## Danio rerio DnaJ (Hsp40) homolog, subfamily C, member 7 (dnajc7)

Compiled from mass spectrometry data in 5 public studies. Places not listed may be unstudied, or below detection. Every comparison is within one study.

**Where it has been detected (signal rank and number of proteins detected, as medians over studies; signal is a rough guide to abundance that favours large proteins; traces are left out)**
* embryo; no. 1000 of 3800 (1 study)
* PAC2 cells; no. 1800 of 6400 (1 study)
* sperm; no. 2300 of 4700 (1 study)
* larval trunk; no. 2600 of 5700 (1 study)
* atrium; no. 2600 of 5300 (1 study)
* ventricle; no. 2600 of 5000 (1 study)